**Enoyl-CoA hydratase, short chain 1 (ECHS1), Callithrix jacchus [F7H7J1]**

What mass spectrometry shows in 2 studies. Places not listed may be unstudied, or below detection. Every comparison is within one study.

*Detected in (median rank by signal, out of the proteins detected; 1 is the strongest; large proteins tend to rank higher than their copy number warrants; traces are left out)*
  testis	rank 420 of 2500 (1 study)
  testicular peritubular cells	rank 1300 of 2200 (1 study)

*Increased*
  bleomycin (25 µg/ml, 24 h, analysed after 10 days) vs DMSO vehicle [immortalized marmoset testicular peritubular cells (iMKTPC) in culture]: 1.7x (n=4)